SNARE-associated protein Snapin (SNAPIN) in Bos taurus

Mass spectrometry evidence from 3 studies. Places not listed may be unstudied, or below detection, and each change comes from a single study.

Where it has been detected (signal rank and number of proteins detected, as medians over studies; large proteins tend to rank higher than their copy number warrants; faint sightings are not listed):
• submandibular gland: rank 1600 of 3100 (1 study)
• testis: rank 2400 of 4400 (1 study)
• kidney: rank 3400 of 5200 (1 study)